## CELE_Y66D12A.9 – Proteasome activator complex subunit 3 in Caenorhabditis elegans

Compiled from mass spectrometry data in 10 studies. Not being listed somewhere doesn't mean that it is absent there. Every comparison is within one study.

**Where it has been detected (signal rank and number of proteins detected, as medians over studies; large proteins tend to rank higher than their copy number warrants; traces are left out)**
young adult [rank 740 of 5200 (2 studies, 690 to 800)]
whole body [rank 970 of 5100 (3 studies, 870 to 1600)]
whole organism [rank 1100 of 4100 (2 studies, 950 to 1200)]
larva [rank 990 of 3300 (1 study)]
adult worm [rank 940 of 2100 (1 study)]
dauer larva [rank 1200 of 3100 (1 study)]

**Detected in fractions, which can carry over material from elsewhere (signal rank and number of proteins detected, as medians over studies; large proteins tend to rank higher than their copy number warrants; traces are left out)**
whole-animal lysate, soluble fraction [rank 1100 of 4000 (1 study)]

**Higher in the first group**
adult day 10 vs adult day 1 — single whole adult Caenorhabditis elegans worms — 1.6-fold (n=10)
adult day 5 vs adult day 1 — single whole adult Caenorhabditis elegans worms — 1.6-fold (n=11)
added Sip1 vs no added chaperone — insoluble fraction of lysate from non-synchronized hsp-17 deletion Caenorhabditis elegans heated at 37 °C — 7.2-fold (n=4)
tif-1A RNAi vs control RNAi at adult day 12 — whole adult Caenorhabditis elegans worms fed E. coli HT115 — 2.8-fold (n=5)
ncl-1 RNAi vs control RNAi at adult day 6 — whole adult Caenorhabditis elegans worms fed E. coli HT115 — 1.8-fold (n=5)
ncl-1 RNAi vs control RNAi at adult day 12 — whole adult Caenorhabditis elegans worms fed E. coli HT115 — 2.4-fold (n=5)

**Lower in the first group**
day 15 vs day 1 of adulthood, wild type — whole adult C. elegans worms — 1.7-fold (n=4)
daf-2(e1370) vs wild type, both at day 15 of adulthood — whole adult C. elegans worms — 1.6-fold (n=4)
adult day 12 vs adult day 2, both control RNAi — whole adult Caenorhabditis elegans worms fed E. coli HT115 — 2-fold (n=5)